Metabolites in methionine-auxotrophic met6 knockout Saccharomyces cerevisiae 4 h after methionine withdrawal versus at withdrawal

MET6 encodes the yeast methionine synthase, which methylates homocysteine to methionine, so met6 knockout cells depend on methionine supplied in the medium. CEN.PK cells lacking MET6 were grown to log phase with methionine, washed, and moved to synthetic medium without it. Polar metabolites were extracted at the moment of transfer and 4 h later. Methionine restriction lowers S-adenosylmethionine, which the study links to reduced lipoylation of mitochondrial TCA-cycle enzymes and a diversion of carbon into amino acid synthesis.

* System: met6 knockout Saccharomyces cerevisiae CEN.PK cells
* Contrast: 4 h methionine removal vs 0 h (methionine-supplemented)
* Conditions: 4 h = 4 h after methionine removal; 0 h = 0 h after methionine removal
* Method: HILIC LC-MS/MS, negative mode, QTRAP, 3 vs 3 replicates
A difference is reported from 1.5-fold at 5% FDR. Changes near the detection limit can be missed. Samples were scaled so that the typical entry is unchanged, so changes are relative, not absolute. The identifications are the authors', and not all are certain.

Of 127 compounds tested, 22 were higher and 10 lower in “4 h” than in “0 h”.

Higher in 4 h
molecule,factor,consistent_replicates,q
Uridine,66×,3/3,4e-05
Trehalose,45×,3/3,4e-07
Inosine,31×,3/3,5e-06
Hypoxanthine,28×,3/3,6e-06
Carbamoyl phosphate,20×,3/3,2e-05
Homocysteic acid,12×,3/3,0.004
Xanthine,11×,3/3,0.005
Xanthosine,10×,3/3,0.0001
Indole-3-carboxylic acid,7.9×,3/3,0.002
Phenyllactic acid,6.3×,3/3,0.003
Uracil,4.9×,3/3,0.0004
Malic acid,3.6×,3/3,0.0009
Fumaric acid,3×,3/3,0.005
2-Oxoisovaleric acid,3×,3/3,0.002
Quinolinic acid,2.6×,3/3,0.008
Pantothenic acid,2.4×,3/3,0.008
Methylmalonic acid,2.3×,3/3,0.005
Trehalose 6-phosphate,2.2×,3/3,0.05
Succinic acid,2.1×,3/3,0.005
Glyceric acid,2.1×,3/3,0.03
UDP-glucose,1.9×,3/3,0.005

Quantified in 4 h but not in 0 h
molecule,replicates_detected
4-Aminobenzoic acid,3/3

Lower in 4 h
molecule,factor,consistent_replicates,q
Carbamoylaspartic acid,9.4×,3/3,0.0004
Aminoadipic acid,9.3×,3/3,0.0008
Orotic acid,8.8×,3/3,0.0001
2-Isopropylmalic acid,4.9×,3/3,0.002
2-Oxo-4-methylthiobutanoic acid,3.6×,3/3,0.005
Citramalic acid,3.4×,3/3,0.004
Glyceraldehyde 3-phosphate,2.9×,3/3,0.002
Dihydroxyacetone phosphate,2.7×,3/3,0.004
2-Hydroxyglutaric acid,2.2×,3/3,0.01
Maleic acid,1.7×,3/3,0.05

De novo pyrimidine intermediates carbamoylaspartate and orotate fall, while carbamoyl phosphate, uracil and uridine rise. Purine breakdown products (inosine, hypoxanthine, xanthine, xanthosine) and the stress sugar trehalose increase strongly, along with malate, fumarate and succinate. Disaccharides are hard to tell apart by mass alone, so the trehalose signal may include co-eluting isomers.